SIK1B (Probable serine/threonine-protein kinase SIK1B) in Homo sapiens

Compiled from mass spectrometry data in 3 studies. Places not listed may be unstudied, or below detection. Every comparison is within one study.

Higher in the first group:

elesclomol with CuCl2 vs vehicle (DMSO), in human HT-1080 fibrosarcoma cells: 1.8-fold (n=3)

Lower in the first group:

differentiation day 1 (24 h) vs proliferating myoblasts (day -1), in immortalized human KM155C25 skeletal muscle satellite cells: 1.4-fold (n=3)

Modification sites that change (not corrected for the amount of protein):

S435 phosphorylation (A0A0B4J2F2): 10% serum (10 min) vs untreated, in human HaCaT cells: 2.8-fold lower (n=4)
S435 phosphorylation (A0A0B4J2F2): 10% serum (10 min) vs untreated, in human ML-1 cells: 2.1-fold lower (n=4)
S437 phosphorylation (A0A0B4J2F2): 10% serum (10 min) vs untreated, in human ML-1 cells: 50-fold higher (n=4)
S534 phosphorylation (A0A0B4J2F2): 10% serum (10 min) vs untreated, in human ML-1 cells: 1.8-fold lower (n=4)
S634 phosphorylation (A0A0B4J2F2): 10% serum (10 min) vs untreated, in human ML-1 cells: 4.3-fold higher (n=4)
S644 phosphorylation (A0A0B4J2F2): 10% serum (10 min) vs untreated, in human ML-1 cells: 44-fold lower (n=4)